== Alpha-galactosidase (NAGAB), Salmo salar ==

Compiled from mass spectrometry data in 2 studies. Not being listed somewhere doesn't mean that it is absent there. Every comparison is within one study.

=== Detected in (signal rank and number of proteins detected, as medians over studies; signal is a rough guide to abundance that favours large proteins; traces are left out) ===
* skin mucus	no. 400 of 860 (1 study)
* pituitary gland	no. 4300 of 9400 (1 study)
* medulla oblongata	no. 5100 of 9100 (1 study)
* cerebellum	no. 5900 of 9300 (1 study)
* telencephalon	no. 6100 of 9700 (1 study)